== Brain amino acids in 3-day-old versus newly emerged honeybee workers (Apis mellifera) ==

Worker honeybee brains from bees aged three days, during the establishment of the gut microbiota, were compared with brains from bees collected on the day they emerged. Free amino acids were quantified by targeted LC-MS/MS.

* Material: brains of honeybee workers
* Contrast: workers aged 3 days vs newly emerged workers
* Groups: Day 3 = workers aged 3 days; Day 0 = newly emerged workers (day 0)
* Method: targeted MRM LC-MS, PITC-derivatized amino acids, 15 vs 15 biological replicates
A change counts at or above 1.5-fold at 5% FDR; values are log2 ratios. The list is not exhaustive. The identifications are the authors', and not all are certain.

Of 21 compounds tested, 7 were higher and 3 lower in “Day 3” than in “Day 0”.

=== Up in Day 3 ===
* Proline  +1.9
* Histidine  +1.5
* Threonine  +1.3
* Alanine  +0.9
* Glutamine  +0.8
* Serine  +0.8
* GABA  +0.7

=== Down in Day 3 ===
* Tryptophan  -2.1
* Tyrosine  -1.5
* Phenylalanine  -1.5

Proline, a major fuel for insect tissues, shows the largest rise, about 3.6-fold, alongside histidine and threonine. Tryptophan, tyrosine and phenylalanine, the precursors of the biogenic amines, fall between 2.7- and 4.2-fold.